## Itpr1 – Inositol 1,4,5-trisphosphate-gated calcium channel ITPR1, Rattus norvegicus

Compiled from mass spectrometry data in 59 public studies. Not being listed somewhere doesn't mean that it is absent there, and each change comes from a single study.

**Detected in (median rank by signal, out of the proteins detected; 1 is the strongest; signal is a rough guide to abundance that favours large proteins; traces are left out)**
- cerebellum molecular layer [no. 160 of 5100 (1 study)]
- cerebellar white matter [no. 180 of 4900 (1 study)]
- lateral septum [no. 300 of 3800 (1 study)]
- medial prefrontal cortex [no. 470 of 4500 (1 study)]
- neocortex [no. 640 of 3300 (1 study)]
- frontal cortex [no. 940 of 5800 (2 studies, 180 to 1700)]
- nucleus accumbens [no. 1000 of 5900 (2 studies, 530 to 1500)]
- cochlea [no. 590 of 2000 (1 study)]
- neurointermediate lobe of pituitary [no. 1200 of 7400 (2 studies, 830 to 1600)]
- hippocampus [no. 960 of 4200 (10 studies, middle half 660 to 1200)]
- cerebral cortex [no. 1000 of 3900 (1 study)]
- brain [no. 880 of 2800 (7 studies, 99 to 1200)]
- cardiomyocytes [no. 1600 of 5500 (1 study)]
- right atrium [no. 1700 of 5700 (1 study)]
- prostate [no. 1400 of 3900 (1 study)]
- left atrium [no. 1800 of 5600 (1 study)]
- INS-1 832/13 cells [no. 1400 of 3200 (1 study)]
- glomerulus [no. 2000 of 6200 (1 study)]
- R28 cells [no. 1700 of 4200 (1 study)]
- kidney [no. 1600 of 4000 (6 studies, 680 to 2800)]
- primitive heart tube [no. 2300 of 7100 (1 study)]
- cardiomyocyte-neuron co-culture [no. 1400 of 2500 (1 study)]
- bone marrow mesenchymal stromal cells [no. 2500 of 7300 (1 study)]
- kidney tubules [no. 2400 of 5900 (1 study)]
- Sertoli cells [no. 2200 of 4400 (1 study)]
- spleen [no. 1700 of 2600 (1 study)]
- submandibular gland [no. 2500 of 4700 (1 study)]
- heart [no. 3000 of 6700 (1 study)]
- INS-1 cells [no. 2800 of 5000 (1 study)]
- lung [no. 2800 of 5100 (3 studies, 1700 to 3600)]
- medial amygdala [no. 2700 of 4500 (1 study)]
- spinal cord [no. 3400 of 6200 (3 studies, 2200 to 4600)]
- left ventricle [no. 3300 of 5400 (1 study)]
- INS-1E cells [no. 4600 of 10000 (1 study)]
- NR8383 cells [no. 3500 of 6000 (1 study)]
- cortical neurons [no. 3100 of 4700 (1 study)]
- trigeminal ganglion [no. 3200 of 4800 (1 study)]
- heart primordium [no. 4900 of 7200 (1 study)]

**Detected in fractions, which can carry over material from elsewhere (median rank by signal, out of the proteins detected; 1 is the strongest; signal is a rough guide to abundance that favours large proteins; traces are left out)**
- L6 myoblasts, membranes [no. 120 of 6200 (1 study)]
- frontal cortex, synaptosomes [no. 160 of 6700 (1 study)]
- prefrontal cortex, synaptosomes [no. 190 of 1800 (1 study)]
- hippocampus, synaptoneurosomes [no. 460 of 3800 (1 study)]
- cortical neurons, cell surface [no. 250 of 830 (1 study)]
- brain, synaptic vesicles [no. 420 of 2300 (2 studies, 360 to 480)]
- striatum, membranes [no. 490 of 2400 (1 study)]
- INS-1E cells, membranes [no. 2400 of 9300 (1 study)]

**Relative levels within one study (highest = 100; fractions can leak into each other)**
- right atrium 100, left atrium 94, left ventricle 23, right ventricle 7
- brain 100, heart 81, kidney 34, lung 25, down to testis 15
- kidney 100, lung 72, testis 37
- fractions of INS-1E cells: membranes 100, whole 37, nucleus 35, cytoplasm 5

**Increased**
- Tbx18 transduction vs GFP transduction — neonatal rat ventricular myocytes in culture — 1.6-fold (n=5)

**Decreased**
- NHE6 knockout vs wild type — hippocampus of 8.5-month-old male rats — 1.3-fold (n=7)
- palmitate 0.4 mM (24 h) vs untreated — rat INS-1E insulinoma cells — 1.9-fold (n=2)
- 3 days of differentiation vs undifferentiated myoblasts — membrane-enriched fraction of rat L6 myoblast cell line differentiated into myotubes — 1.4-fold (n=3)
- 7-day myotubes vs undifferentiated myoblasts — membrane-enriched fraction of rat L6 myoblast cell line differentiated into myotubes — 2.2-fold (n=3)

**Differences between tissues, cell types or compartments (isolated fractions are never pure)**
- synaptic vesicle fraction vs synaptosome fraction — Rattus norvegicus brain — 2.3-fold lower (n=3)
- brain vs liver — Rattus norvegicus — quantified only in brain (n=3)
- cytoplasm vs total lysate — Rattus norvegicus INS-1E cells — 8.9-fold lower (n=3)
- membrane fraction vs total lysate — Rattus norvegicus INS-1E cells — 2.2-fold higher (n=3)
- kidney vs liver — Rattus norvegicus — quantified only in kidney (n=3)
- left atrium vs left ventricle — heart tissue of rats — 4.1-fold higher (n=3)
- liver vs brain — Rattus norvegicus — 7.2-fold lower (n=8, technical repeats)
- right atrium vs right ventricle — heart tissue of rats — 14-fold higher (n=3)
- testis vs kidney — Rattus norvegicus — 2.6-fold lower (n=4)